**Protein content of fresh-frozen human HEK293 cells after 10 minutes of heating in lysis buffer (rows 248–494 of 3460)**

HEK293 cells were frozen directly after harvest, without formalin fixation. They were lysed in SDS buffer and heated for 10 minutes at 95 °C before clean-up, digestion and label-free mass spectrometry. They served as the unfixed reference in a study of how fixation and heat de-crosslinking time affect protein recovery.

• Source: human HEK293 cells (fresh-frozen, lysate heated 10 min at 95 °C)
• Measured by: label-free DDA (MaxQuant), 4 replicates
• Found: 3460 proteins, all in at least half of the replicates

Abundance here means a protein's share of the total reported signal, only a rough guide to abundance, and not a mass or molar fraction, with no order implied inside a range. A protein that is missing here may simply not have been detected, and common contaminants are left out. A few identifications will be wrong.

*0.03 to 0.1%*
• AARS1
• ADAR
• AIFM1
• AK2
• AKR1B1
• ALDH18A1
• ANP32A
• ANXA5
• ARF3
• ATIC
• ATP5F1C
• ATP5PB
• ATP6V1A
• BANF1
• BCLAF1
• BSG
• BUB3
• C1QBP
• CACYBP
• CALU
• CAND1
• CAPRIN1
• CAPZB
• CBX3
• CBX5
• CCAR2
• CDK1
• CHD4
• CKAP4
• CORO1C
• COX5A
• CSDE1
• CSTB
• CTPS1
• DARS1
• DDB1
• DDX1
• DDX46
• DEK
• DHX15
• DLD
• DNAJA1
• DNAJC7
• DSP
• EBNA1BP2
• ECHS1
• EEF1B2
• EEF1D
• EFTUD2
• EIF2S1
• EIF2S2
• EIF2S3/EIF2S3B
• EIF3B
• EIF3E
• EIF3G
• EIF3I
• EIF4A3
• ELAVL1
• ELOB
• EPB41L2
• ERH
• ESD
• ETF1
• ETFA
• ETFB
• EZR
• FLNB
• FUBP1
• FUBP3
• GCN1
• GLUD1/GLUD2
• GSPT1
• GSTO1
• GTF2I
• H2AZ2/H2AZ1
• HDAC2
• HDGF
• HINT1
• HMGB2
• HNRNPAB
• HNRNPDL
• HNRNPF
• HNRNPH3
• HNRNPUL1
• HPRT1
• HSD17B10
• HSD17B4
• HSPH1
• IARS1
• IDH3A
• ILF2
• IMMT
• IMPDH2
• IPO4
• IRS4
• KARS1
• KHDRBS1
• KIF5B
• KPNA2
• KRT18
• KRT19
• LARS1
• LBR
• LMNA
• LMNB2
• LRRC59
• LTA4H
• MAPRE1
• MARCKS
• MARS1
• MAT2A
• MCM2
• MCM3
• MCM4
• MCM6
• MDH1
• MYL12A/MYL12B/MYL9
• MYL6
• NAA15
• NAP1L4
• NDUFAB1
• NOP2
• NOP56
• NOP58
• NPEPPS
• NSUN2
• NUMA1
• NUP93
• OLA1
• PABPC4
• PAICS
• PCBP1
• PDCD5
• PFAS
• PGAM5
• PGD
• PGRMC1
• PHGDH
• PNN
• PPA1
• PPP1CA
• PRDX4
• PRPF19
• PRPS1
• PSAT1
• PSIP1
• PSMA1
• PSMA4
• PSMA5
• PSMA7
• PSMD11
• PSMD2
• RAB11B/RAB11A
• RAB1B
• RALY
• RANBP2
• RANGAP1
• RARS1
• RBBP4
• RBM8A
• RCC1
• RCC2
• RHOA
• RPL11
• RPL13A
• RPL22
• RPL24
• RPL27A
• RPL29
• RPL30
• RPL31
• RPL34
• RPL35
• RPL35A
• RPL36
• RPL36A
• RPN1
• RPS10
• RPS15
• RPS15A
• RPS17
• RPS21
• RPS26/RPS26P11
• RPS27
• RPS28
• RPS8
• RRP1B
• RSL1D1
• RTCB
• RUVBL1
• RUVBL2
• SAE1
• SAFB
• SARNP
• SDHA
• SF3A1
• SF3A3
• SF3B2
• SF3B3
• SFXN1
• SLC25A3
• SMARCA5
• SMC1A
• SMC3
• SMC4
• SNRPA
• SNRPD3
• SNRPN/SNRPB
• SRP14
• SRRM2
• SRRT
• SRSF6
• SRSF7
• SRSF9
• SSB
• SSBP1
• SSRP1
• STMN1
• SUB1
• SUMO2
• SUPT16H
• SYNCRIP
• TAGLN2
• TALDO1
• TARDBP
• TBCB
• TCOF1
• THRAP3
• TLN1
• TMPO
• TPR
• TPT1
• TXNDC5
• U2AF1
• U2AF2
• UBA2
• UBE2N/UBE2NL
• UBE2V1
• UQCRC1
• VAPA
• VARS1
• VDAC2
• YARS1
• YBX3
• YWHAG
• YWHAH
• YWHAQ